## dihydrolipoyllysine-residue succinyltransferase component of 2-oxoglutarate dehydrogenase complex, mitochondrial-like (XP_017272180.1) in Kryptolebias marmoratus

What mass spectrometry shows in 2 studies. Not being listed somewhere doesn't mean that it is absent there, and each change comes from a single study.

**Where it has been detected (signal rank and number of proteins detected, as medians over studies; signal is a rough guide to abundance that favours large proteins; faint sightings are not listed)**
• liver	no. 200 of 800 (1 study)
• brain	no. 230 of 810 (1 study)
• forebrain	no. 580 of 1200 (1 study)